== Homo sapiens KIF9, Kinesin-like protein KIF9 ==

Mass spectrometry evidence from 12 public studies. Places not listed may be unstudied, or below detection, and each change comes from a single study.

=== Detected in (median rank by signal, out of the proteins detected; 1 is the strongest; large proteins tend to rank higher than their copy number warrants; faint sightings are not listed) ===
  sperm; no. 1200 of 3300 (8 studies, middle half 1100 to 1500)
  pancreatic islets; no. 2600 of 4700 (1 study)
  SH-SY5Y cells; no. 5300 of 9400 (1 study)

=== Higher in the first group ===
  DON vs untreated [human U1 promonocytic cells latently infected with HIV-1]: 2.1× (n=3)
  DON plus prostratin vs untreated [human U1 promonocytic cells latently infected with HIV-1]: 2.8× (n=3)
  TBXT-inhibiting DARPin D4 vs control DARPin E3_5, both with non-targeting sgRNA [human UM-Chor1 chordoma cells expressing Cas9]: quantified only in TBXT inhibition (n=3)

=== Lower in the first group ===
  prostratin vs untreated [human U937 promonocytic cells]: 1.4× (n=3)